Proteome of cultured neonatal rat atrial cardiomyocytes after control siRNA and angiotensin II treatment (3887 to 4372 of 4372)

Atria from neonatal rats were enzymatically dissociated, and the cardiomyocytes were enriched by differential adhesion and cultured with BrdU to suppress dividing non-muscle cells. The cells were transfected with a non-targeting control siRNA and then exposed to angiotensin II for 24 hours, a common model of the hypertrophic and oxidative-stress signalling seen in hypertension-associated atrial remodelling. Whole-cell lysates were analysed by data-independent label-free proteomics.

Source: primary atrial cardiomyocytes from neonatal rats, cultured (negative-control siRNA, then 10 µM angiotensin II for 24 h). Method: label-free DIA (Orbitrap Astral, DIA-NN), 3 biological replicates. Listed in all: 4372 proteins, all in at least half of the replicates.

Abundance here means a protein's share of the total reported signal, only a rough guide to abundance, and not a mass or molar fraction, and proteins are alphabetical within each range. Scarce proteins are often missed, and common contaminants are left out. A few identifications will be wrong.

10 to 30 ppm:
symbol	accession
Akt1s1	A0A8I5ZRQ9
Ankfy1	A0A8I5Y6Q8
Ankrd17	A0A0G2JVW3
Ash2l	A0A8I6ASM7
Asl	P20673
Atp6ap2	Q6AXS4
Bcl7b	A0A8I6ARW9
Blzf1	Q6AYB8
Brcc3	B2RYM5
C8h11orf54	A0A8L2Q735
Camlg	Q6DGG9
Cdc42bpa	O54874
Cdnf	P0C5I0
Chid1	A0JPQ9
Chrm2	P10980
Cog2	D3ZT01
Cog4	A0A8I6A3P8
Commd3	Q6P9U3
Copz2	D4ADP9
Cox10	A0A8I6GDW7
Crnkl1	P63155
Ctdspl2	Q5XIK8
Cwc27	Q5XIB2
Ddx24	A0A8I6AFW4
Ddx28	D4A7Q5
Dnajb2	A0A8I5ZJ88
Dnajc30	A6J0F1
Ehmt2	A0A0G2JTA5
Eml4	A0A0G2K2Z0
Ephb4	A0A8I6AIK2
Esf1	Q76MT4
Exoc7	O54922
Exosc9	Q4QR75
Extl2	F7F8T0
Fam169a	A0A8I6G2A6
Fam234b	D3ZWJ9
Fgf1	P61149
Fsaf1	Q3KRF3
Gab1	C6JUQ2
Galm	Q66HG4
Gemin5	D3ZGD0
Glt8d1	Q6AYF6
Gnb4	O35353
Gnpat	Q9ES71
Gtpbp4	A0A8I6A3N8
Hdac6	A0A0G2QC41
Hs1bp3	A0A8I6ADF4
Igsf8	A0A140TAA1
Ing3	Q498T3
Kat7	Q810T5
Kcmf1	A0A0G2JX46
Lbh	A0A0G2KAD4
Lpgat1	A0A8I6G2Q6
Map4k4	A0A0G2K7W4
Mcrip2	A0A8I6A8M7
Med23	Q5EB59
Med4	Q561Q8
Mfsd5	A0A0G2KAK9
Mpdz	O55164
Mpi	Q68FX1
Mterf2	Q5XIE2
Mtor	P42346
Myo6	A0A8I5Y7N7
Nae1	Q9Z1A5
Nav1	D4A5I4
Nckap1	P55161
Ncor1	A0A0G2K2B4
Niban1	Q9ESN0
Nmi	A0A8I6A371
Nol6	A0A096MKG2
Nop10	D3ZMP6
Nop14	A0A0G2K0Z9
Nos1ap	A0A8I6GIX7
Nr2f6	O09017
Nrdc	P47245
Nsd2	D4A9J4
Ogfr	Q9QXY4
Otud6b	A0A1W2Q6D9
Pals1	B4F7E7
Pef1	Q641Z8
Pgd	A0A8I6A9T5
Phc3	A0A0G2K2B0
Pla2g7	A0A8I5Y241
Plcd1	P10688
Ppat	P35433
Prodh	F1MAR6
Prorp	B5DF07
Prox1	A0A8I6A8R7
Prps2	P09330
Psme4	A0A0G2K9R9
Pusl1	A0A0G2K730
Pycr1	A0A8I6AII4
Pym1	A0A8I6GKW1
Rab24	A0A096MKB0
Rab4b	P51146
Rbpj	A0A8I5ZUF4
Rnf20	D3ZYQ9
Rrp12	A0A8I6AUM3
Rufy1	F1LR42
Sap130	D3ZLP9
Sec23b	A0A8I5ZKS5
Selenom	A0A0G2JZZ4
Sfr1	Q6TXG9
Sh2b1	Q62985
Shmt1	A0A8I5ZKU9
Sil1	Q6P6S4
Slc12a2	A0A8I5ZP25
Slc26a11	F1M067
Slc31a1	Q9JK41
Slc4a7	Q9R1N3
Slco2a1	Q00910
Slk	O08815
Slx9	Q5XII4
Snx7	F7EXP7
Sphk2	A6JB73
Syne2	A0A8I5ZNW6
Sypl2	D4A6M0
Tap2	P36372
Tbc1d15	A0A8I6A4L6
Tbca	Q6PEC1
Tbcc	B2GUZ7
Tbrg1	Q5PQK8
Tcf20	A0A8I5YBI4
Terf2ip	Q5EAN7
Tjap1	A0A0G2K0W5
Tmem168	Q5PQM0
Tnfrsf11b	O08727
Tnpo2	D3ZER6
Tpd52l1	A0A0G2K8M7
Tpgs1	D4A463
Trim47	D3ZA22
Ubac1	Q5XIR9
Ube2j1	A0A096MKH4
Ube2j2	A0A0G2K8C5
Ube2l6	Q4V8J2
Vps4b	A0A8I6GH80
Wdr46	A0A8I6A412
Xrn1	D4ABN8
Zc3h7b	A0A0G2K214
Zfp516	A0A0G2K242
Zhx2	Q80VX4
Znf830	Q3MHS2

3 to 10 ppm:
gene name	accession
Abcb1	P43245
Acad11	B3DMA2
Ace	P47820
Adam17	Q9Z1K9
Adck1	A0A8I5Y874
Akap7	Q6JP77
Alad	P06214
Aldh3b1	Q5XI42
Alg13	Q5I0K7
Amotl2	G3V735
Anapc4	A0A8I5ZJP1
Angptl4	Q6TMA8
Ankh	P58366
Ankle2	Q7TP65
Ap1s1	B5DFI3
Araf	P14056
Arfrp1	Q63055
Arhgef12	A0A0G2K860
Arid5b	A0A8I6AEL5
Atad2	A0A8I5ZNS1
Atp1a4	Q64541
Atp2c1	Q64566
Atpsckmt	D3ZLY0
Bcap29	A0A8I6AFH0
Bod1l1	A0A8I6A1A3
Bok	Q792S6
Bptf	A0A0G2K7N8
C17h5orf24	M0R469
C2cd2l	F7EUW3
Calcoco1	Q66HR5
Cand2	Q9R0L4
Cant1	Q8K4Y7
Caskin2	D4A9T0
Casp6	O35397
Cc2d1b	Q5FVK6
Ccdc115	A0A8I5ZZE3
Ccdc127	Q6PEB9
Ccn3	Q9QZQ5
Ccny	A0A8I5ZU57
Cd48	P10252
Cdc42bpb	Q7TT49
Cdk5rap1	Q9JLH6
Cert1	A0A8I5ZRB1
Chd6	D3ZA12
Chi3l1	Q9WTV1
Clcn6	D4A3H5
Coa8	Q32Q90
Cog1	A0A8I6AFV4
Cog5	A0A0G2K9P5
Cog8	A6IYY7
Colec12	Q4V885
Commd4	A0A0G2K6N9
Commd5	Q9ERR2
Cpped1	Q66H71
Crebbp	Q6JHU9
Csk	P32577
Cttnbp2nl	D4A8X8
Cul3	B5DF89
Cwf19l1	D3Z863
Cyp27a1	P17178
Cyp4f17	A0A8J8Y394
Cyp4v2	A2RRT9
Cyp7b1	Q63688
Ddc	P14173
Ddx54	A0A8I5ZQB0
Ddx60	A0A0G2K396
Dhrsx	A0A8I6G9F4
Dhx16	Q6MG13
Dhx36	D4A2Z8
Dhx38	D4A321
Dnah12	Q923J6
Dnajb1	D3ZUU5
Dnajc28	Q6AYG2
Dnajc7	A0A0G2K435
Dock6	A0A0G2KAH4
Dusp3	A0A0G2K3I9
Eif4enif1	A0A8I5Y7I8
Elp2	Q496Z0
Endod1	D3ZIP8
Entpd5	Q6P6S9
Erbb2	P06494
Ercc2	A0A8I6AH26
Esrra	Q5QJV7
Exd2	F7FEI8
Exoc2	O54921
Exoc3	Q62825
Exoc4	Q62824
Exoc5	P97878
Fam120c	A0A8I6A052
Fam171a1	A0A8I6AEW7
Fam76a	A0A8I6ALI1
Fastkd5	A0A8I6AAM0
Fbxl20	A0A0H2UI14
Fosl2	P51145
Fuom	A0A8I6A6D8
Gabbr1	Q9Z0U4
Gatb	A0A1W2Q6K7
Gcc2	D3ZZL9
Gfpt1	P82808
Golph3	Q9ERE4
Gphn	Q03555
Gprc5a	F7FKD0
Gprin3	A0A8I6A8S7
Gtf3c5	A1L1K6
Hbs1l	Q6AXM7
Hcn4	Q9JKA7
Hebp2	D3ZHC4
Hint3	Q8K3P7
Hira	M0R4R2
Hmbox1	A0A8I5Y5F7
Hmbs	P19356
Hsd17b7	Q62904
Hyi	F1LZJ4
Hypk	A0A8I6A9K9
Ids	F1LLW8
Ifit1	F1LPS6
Ift20	D3ZSV1
Igf1r	P24062
Ilkap	Q9Z1Z6
Ints10	A0A0G2K8E5
Ints12	Q68FR3
Ints4	A0A8I6ATK0
Ints5	D3ZTW1
Iqsec1	A0A0G2JUG7
Isg20l2	Q6AXU3
Jph1	D3ZQ55
Kdm5a	A0A0G2JTU9
Klf13	A0A8I5ZJF5
Kmt2d	A0A0G2JVD6
Ldah	Q5HZX7
Lgr4	Q9Z2H4
Lipt2	D3Z9Z2
LOC134482366	D3ZGE8
Lrch3	A0A8I5ZJI0
Lypla2	Q9QYL8
Maff	A0A8I5ZUD9
Man1a1	G3V9N9
Manea	Q5GF25
Mapre3	Q5XIT1
Mblac2	D4A249
Mcm3ap	A0A0G2JV99
Mdm1	Q5PQN4
Med11	A0A0G2K2A7
Med12	A0A096MKF8
Med21	A0A8I5ZZK3
Mettl3	F7FFC6
Mios	D3Z9C0
Mllt11	Q5M971
Mms19	A0A8I5Y1K6
Mon2	D3ZCG3
Mri1	Q5HZE4
Msh6	A0A1W2Q695
Mtg1	E9PTB3
Mthfd2l	D3ZUA0
Mtx3	A0A8I6A0M4
Mybphl	Q5PQM4
Mypn	A0A0G2K046
N4bp2l2	Q66H65
Naa30	D3ZWS6
Nacad	A0A8I5ZMB0
Ndc1	Q6AXN4
Nek9	A0A8I6AQL7
Nelfe	A0A8J8XR86
Nfix	A0A8I6AV91
Ngdn	A0A8I6ALQ0
Ngrn	Q3T1H2
Nhsl1	A0A0G2JZL4
Nhsl2	A0A8I5ZLN0
Nip7	Q9WV50
Nktr	A0A8I6A540
Noc2l	E9PTF3
Npr3	P41740
Nrk	F1LZB6
Nt5c	D3ZWR1
Nubp1	Q5I0L4
Nubp2	Q68FS1
Nucks1	Q9EPJ0
Nudt3	Q566C7
Odr4	A0A8I6A685
Osbpl5	A0A0G2JV78
Otud4	F1M7Q7
P2rx4	P51577
Pacs2	A0A8I6A754
Pag1	Q9JM80
Paox	A0A8I6AEP5
Papss1	A0A0G2K0L0
Parvb	A0A0G2KB09
Paxbp1	D4A8C8
Pcbp3	A0A8I5Y0N5
Pdcd2	P47816
Pdss2	Q5U2R1
Pdzd8	D3ZXY2
Pelo	Q5XIP1
Pex11b	A0A8I5Y5E1
Pex6	P54777
Pgghg	D3ZY02
Pgm5	D3ZVR9
Pgpep1	Q76IC5
Phf2	A0A0G2KAI2
Pibf1	D3ZU21
Pik3c2a	D3ZTF6
Pik3c3	O88763
Pkd2	D4A5F1
Plekho2	A0A8I6APP3
Plin4	M0R7S5
Plpp3	P97544
Plxnb1	D3ZDX5
Pnkp	F7F4C1
Pno1	Q6VBQ8
Ppan	Q5FVQ2
Ppil2	A0A8I6ARD8
Ppp1r14b	Q8K3F3
Ppp4r1	Q8VI02
Ppp4r3a	A0A8I6ARL9
Ppp6r3	D3ZBT9
Prpf38b	Q6AXY7
Prr12	A0A0G2K5M6
Prss23	Q6AY61
Prune1	Q6AYG3
Pter	Q63530
Ptpn23	O88902
Ptprf	Q64604
Pxdn	A0A0G2JWB6
Rab11fip1	Q3B7T9
Rab34	Q5U1Y1
Ralgdsl2	A0A8I6A8H6
Rasal2	A0A8I5ZWM6
Rbm34	Q5M9F1
Rbm45	Q8CFD1
Rcl1	G3V7Z1
Relch	A0A8I5ZRA1
Retreg3	B2GV94
Rnf207	D4A306
Ro60	D3ZRN5
Ror1	A0A8I5ZQX3
Rpa2	Q63528
Rpusd3	A0A8I6A4J9
Rrp36	D3ZDJ5
Rsad1	A0A8I6AFK0
Rwdd1	Q99ND9
Sbf1	A0A8I6AD51
Scd2	Q6P7B9
Scyl1	Q5M9F8
Sec24a	A0A0G2JV63
Selenot	Q1H5H1
Setd7	A0A8I6A0F7
Sh3kbp1	Q925Q9
Sidt2	D3ZEH5
Sipa1l2	Q5JCS6
Skic3	D3ZL50
Slc25a17	A0A8L2UK94
Slc25a19	Q6AYL0
Slc49a4	Q66H95
Slco3a1	Q99N02
Smpdl3a	Q641Z7
Sncg	Q63544
Snip1	Q5M9G6
Snx8	D3ZUJ9
Sp1	Q01714
Stag2	A0A0G2K4D9
Stk39	O88506
Ston1	A0A8I6A974
Sulf1	Q8VI60
Tab1	A0A0U1RRU5
Tacc2	A0A8I5Y8E6
Tada3	Q4V8F5
Taf10	A6I7M8
Tafazzin	A0A0G2K0X0
Tasor	A0A8I6AIB8
Tbc1d5	A0A0G2K712
Tfip11	Q5U2Y6
Tgfbi	A0A8I5ZSM4
Tgfbr3	P26342
Tiprl	A2VCX1
Tlr3	A0A0G2JXV2
Tmem126b	B2RZD2
Tomm40l	A4F267
Trafd1	Q99MM4
Trak2	Q8R2H7
Trex1	Q5BK16
Trim21	D4ACF2
Trub2	Q5XFW2
Tspo	P16257
Ttc33	A0A8I6AW11
Ttll12	D4A1Q9
Tubgcp2	A0A8I6B530
Uap1l1	B5DEH4
Ube2h	A0A8I6AM36
Ube2o	A0A8I6A0W6
Ube4a	Q6P7A2
Uhrf1	Q7TPK1
Usp18	Q6AYC7
Utp11	A0A8I5ZYE3
Utp11	Q8R5K5
Utp18	A0A8I5ZPJ9
Utp20	F1LXT3
Utp6	A0A8I6A2H5
Vasn	D3ZAE6
Virma	A0A8I5ZMM7
Vps16	A0A8I5ZY36
Vps28	B5DEN9
Vps33a	Q63615
Washc3	A0A8I6ATX8
Washc5	F1M1B3
Wdfy1	A0A0G2K3L8
Wdr20	A0A0G2K2B7
Yeats2	A0A8I5ZPX3
Ypel5	A0A8I5ZWD7
Zfp428	A0A0G2K1B1
Zfp524	A0A0G2JUJ1
Zfp592	D3ZJG8
Zfp598	D3ZR64
Zfp609	D4ACN4
Zfp771	A0A8I5Y6H0
Zfp787	D3ZDN6
Zfyve1	D4A3T4
Zgpat	Q5PPF5
Zmynd8	A0A8I5XZV4
Znrf2	M0RBD9
Zpr1	A0A8I6AUQ7
Zwint	Q8VIL3

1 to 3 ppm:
gene name	accession
Abcd1	D3ZHR2
Acbd4	Q6DGF9
Adam9	A0A8I5Y224
Baz1a	A0A8I6G4X5
Brpf3	A0A0U1RRW8
Ccdc91	Q6AY97
Commd10	A0A8I5YCG0
Commd9	Q3MIE7
Dgat1	A0A8I6AI97
Fas	Q63199
Ggt7	Q99MZ4
Phactr4	A0A8I6AJP4
Pja2	Q63364
Ppm1f	Q9WVR7
Ptp4a2	Q6P9X4
Ptprk	A0A8J8XMU1
Rcor2	Q5FWT8
Sgms1	Q7TSX5
Stau2	Q68SB1
Taok1	O88664
Top3b	D4A9Z2
Tsku	Q6QMY6
Zfp281	Q5XI48